## EBF3 (IPT/TIG domain-containing protein), Gallus gallus

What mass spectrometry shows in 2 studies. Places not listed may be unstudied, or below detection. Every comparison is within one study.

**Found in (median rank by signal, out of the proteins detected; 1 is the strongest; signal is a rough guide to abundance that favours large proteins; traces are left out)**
  chondrogenic micromass culture  rank 2300 of 5900 (1 study)
  brain  rank 2800 of 6300 (1 study)

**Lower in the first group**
  chondrogenic micromass cultures from chicken embryonic limb bud chondroprogenitor cells | day 15 vs day 1 of chondrogenic culture | quantified only in Day 1 (n=3)
  chondrogenic micromass cultures from chicken embryonic limb bud chondroprogenitor cells | day 6 vs day 1 of chondrogenic culture | 1.9x (n=3)